**UBX domain-containing protein 1 (UBXN1), Bos taurus**

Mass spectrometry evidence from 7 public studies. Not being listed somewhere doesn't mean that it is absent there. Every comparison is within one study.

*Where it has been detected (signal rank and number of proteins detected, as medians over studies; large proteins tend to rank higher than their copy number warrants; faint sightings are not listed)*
  soft palate epithelial cells (Bos taurus with Foot-and-mouth disease virus) [no. 860 of 2400 (1 study)]
  granulosa cells [no. 1200 of 4100 (1 study)]
  endometrial epithelial cells [no. 910 of 1700 (1 study)]
  testis [no. 1800 of 4400 (1 study)]
  kidney [no. 2200 of 5200 (1 study)]
  MDBK cells [no. 1900 of 3100 (1 study)]
  myoblasts [no. 2300 of 4800 (1 study)]
  MDBK cells (Bos taurus with Caprine alphaherpesvirus 1) [no. 1900 of 3100 (1 study)]